## Chlamydomonas reinhardtii CHLRE_16g665364v5 (Gliding motility related CaM kinase)

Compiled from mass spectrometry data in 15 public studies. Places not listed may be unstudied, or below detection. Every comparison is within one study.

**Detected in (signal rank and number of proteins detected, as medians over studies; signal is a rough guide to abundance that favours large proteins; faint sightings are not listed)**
* cultured cells	rank 970 of 2800 (13 studies, middle half 930 to 1200)

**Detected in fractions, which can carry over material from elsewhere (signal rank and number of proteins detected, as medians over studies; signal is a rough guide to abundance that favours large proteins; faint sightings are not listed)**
* cultured cells, lipid droplets	rank 71 of 390 (1 study)
* cultured cells, extracellular vesicles	rank 340 of 1400 (1 study)

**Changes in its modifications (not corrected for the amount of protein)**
* S59 phosphorylation (CHLRE_16g665364v5): Chlamydomonas reinhardtii cells grown photoautotrophically in TP medium (strains CC-124, CC-125 and CC-4375 IFT46::YFP); high light for 24 h vs normal light: 1.9× higher (n=12)
* S92 phosphorylation (CHLRE_16g665364v5): Chlamydomonas reinhardtii cells grown photoautotrophically in TP medium (strains CC-124, CC-125 and CC-4375 IFT46::YFP); high light for 24 h vs normal light: 1.8× higher (n=12)
* T460 phosphorylation (CHLRE_16g665364v5): Chlamydomonas reinhardtii cells grown photoautotrophically in TP medium (strains CC-124, CC-125 and CC-4375 IFT46::YFP); high light for 24 h vs normal light: 4× higher (n=12)